Haloferax volcanii HVO_2707, GFO family oxidoreductase

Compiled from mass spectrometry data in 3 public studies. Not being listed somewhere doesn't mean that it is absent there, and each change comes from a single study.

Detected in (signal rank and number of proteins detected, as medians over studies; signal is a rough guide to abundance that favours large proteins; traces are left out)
cultured cells	rank 680 of 2100 (2 studies, 540 to 820)

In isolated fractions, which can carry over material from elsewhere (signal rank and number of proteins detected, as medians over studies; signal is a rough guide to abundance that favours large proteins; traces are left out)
cultured cells, soluble fraction	rank 420 of 2200 (1 study)
cultured cells, membranes	rank 630 of 2200 (1 study)